**Nuclear receptor subfamily 4 group A member 2 (NR4A2) in Homo sapiens**

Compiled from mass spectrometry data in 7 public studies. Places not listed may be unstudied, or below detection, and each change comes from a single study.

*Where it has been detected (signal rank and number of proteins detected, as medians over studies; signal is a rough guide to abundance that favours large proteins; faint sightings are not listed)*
NCI-H2030 cells — rank 2900 of 6200 (1 study)
HFFF-TERT fibroblasts (Homo sapiens with human cytomegalovirus) — rank 3300 of 5800 (1 study)
MD55A3 cells — rank 3900 of 7700 (1 study)
CD4+ T cells — rank 4100 of 7700 (1 study)

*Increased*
human HT-1080 fibrosarcoma cells; elesclomol with CuCl2 vs vehicle (DMSO): 2.4× (n=3)

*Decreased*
human NCI-H2030 lung cancer cells; CDS2 knockout vs control sgRNA: 1.6× (n=4)

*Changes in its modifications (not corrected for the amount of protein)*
S181 phosphorylation (P43354): human ML-1 cells; 10% serum (10 min) vs untreated: 3.7× lower (n=4)
S250 phosphorylation (P43354): human cardiac myocytes (HCM) in culture; 10% serum (10 min) vs untreated: 3.7× lower (n=4)
S351 phosphorylation (P43354): human HCT116 cells; Salmonella infection (30 min) vs uninfected: 1.6× higher (n=3)
S351 phosphorylation (P43354): human ML-1 cells; 10% serum (10 min) vs untreated: 3.9× lower (n=4)